Drosophila melanogaster Serine/threonine-protein kinase Genghis Khan (gek)

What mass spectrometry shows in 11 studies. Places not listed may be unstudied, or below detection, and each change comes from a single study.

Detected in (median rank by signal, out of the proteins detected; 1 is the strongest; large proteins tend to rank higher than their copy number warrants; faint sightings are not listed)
  S2R+ cells; rank 1400 of 4200 (1 study)
  prepupa; rank 2000 of 6900 (1 study)
  larva; rank 2100 of 5100 (2 studies, 2100 to 2200)
  preblastoderm embryo extract; rank 1600 of 2500 (1 study)
  head; rank 2400 of 5300 (3 studies, 2200 to 3500)
  testis; rank 3800 of 5700 (1 study)

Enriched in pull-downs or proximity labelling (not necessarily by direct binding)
  NeutrAvidin pull-downs of biotinylated proteins from fat body of Drosophila melanogaster larvae 6 h after wing imaginal disc ablation; cytosolic V5-TurboID vs lacZ without TurboID: quantified only in cytosolic V5-TurboID (n=3)
  streptavidin pull-downs of the detergent-insoluble fraction from Drosophila S2 cells; TurboID-Cmb vs control lacking Cmb: quantified only in TurboID-Cmb (n=3)
  anti-GFP pull-downs from salivary glands of third instar Drosophila melanogaster larvae; MIM-Emerald pull-down vs yw control pull-down: 5-fold (n=4)
  streptavidin pull-downs from testes lysates of Drosophila expressing GFP nanobody-TurboID; Cmb:GFP with GFP nanobody-TurboID vs flies without Cmb:GFP: 22-fold (n=3)